R3HDM2 R3H domain containing 2, Sus scrofa

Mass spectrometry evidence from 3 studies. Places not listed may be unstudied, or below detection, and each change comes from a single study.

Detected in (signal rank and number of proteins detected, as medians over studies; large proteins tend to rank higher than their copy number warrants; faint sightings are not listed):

* skeletal muscle: #800 of 3000 (1 study)
* longissimus dorsi muscle: #1300 of 5100 (1 study)
* pituitary gland: #4400 of 6400 (1 study)

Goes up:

* 6 months vs 0 months old, large-body Lijiang pigs, in longissimus dorsi muscle of large-body Lijiang pigs: 3.6x (n=3)
* 6 months vs 0 months old, small-body Lijiang pigs, in longissimus dorsi muscle of small-body Lijiang pigs: 3.1x (n=3)

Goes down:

* Duchenne muscular dystrophy model (DMD exon 52 deletion) vs wild type, in skeletal muscle (tibialis cranialis) of 3.5-month-old pigs: 2.4x (n=3)